# TG 66:3

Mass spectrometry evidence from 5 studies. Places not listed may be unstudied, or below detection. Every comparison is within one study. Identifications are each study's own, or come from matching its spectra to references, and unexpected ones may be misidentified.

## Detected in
- 22Rv1 cells (Homo sapiens) [1 study]
- HEK293T cells (Homo sapiens) [1 study]
- Hep3B cells (Homo sapiens) [1 study]
- lung airways (Mus musculus) [1 study]
- inguinal adipose tissue (Mus musculus) [1 study]
- perigonadal adipose tissue (Mus musculus) [1 study]

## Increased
- oleic acid (24 h) vs basal medium, in wild-type PNPLA3 cells [human Hep3B cells expressing wild-type PNPLA3]: 2.7-fold (n=12)